**Macaca mulatta UGGT1 – UDP-glucose ceramide glucosyltransferase-like 1**

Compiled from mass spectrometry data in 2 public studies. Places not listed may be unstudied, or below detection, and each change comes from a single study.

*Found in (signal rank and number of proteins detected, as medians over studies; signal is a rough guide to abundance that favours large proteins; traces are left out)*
• pancreas — no. 650 of 5300 (1 study)
• stomach — no. 950 of 6600 (1 study)
• spleen — no. 1400 of 6400 (1 study)
• adrenal gland — no. 1500 of 7100 (1 study)
• thyroid gland — no. 1300 of 5000 (1 study)
• duodenum — no. 1500 of 5900 (1 study)
• ileocecum — no. 1400 of 5300 (1 study)
• seminal plasma — no. 810 of 1600 (1 study)
• pituitary gland — no. 1700 of 7200 (1 study)
• cecum — no. 1600 of 6500 (1 study)
• liver — no. 1400 of 4900 (1 study)
• lung — no. 1700 of 6200 (1 study)
• thymus — no. 1900 of 6800 (1 study)
• kidney — no. 2100 of 5900 (1 study)
• fallopian tube — no. 2200 of 6400 (1 study)
• aortic arch — no. 2000 of 4800 (1 study)
• ovary — no. 2000 of 4400 (1 study)
• femoral vein — no. 1800 of 3300 (1 study)
• supramarginal gyrus — no. 2400 of 6200 (1 study)
• hippocampus — no. 2600 of 5800 (1 study)
• frontal pole — no. 2700 of 6000 (1 study)
• superior temporal gyrus — no. 2800 of 6000 (1 study)
• carotid artery — no. 2400 of 4500 (1 study)
• skin of back — no. 2600 of 5300 (1 study)
• femoral artery — no. 2100 of 3500 (1 study)
• uterus — no. 2500 of 4800 (1 study)
• hypothalamus — no. 3500 of 6100 (1 study)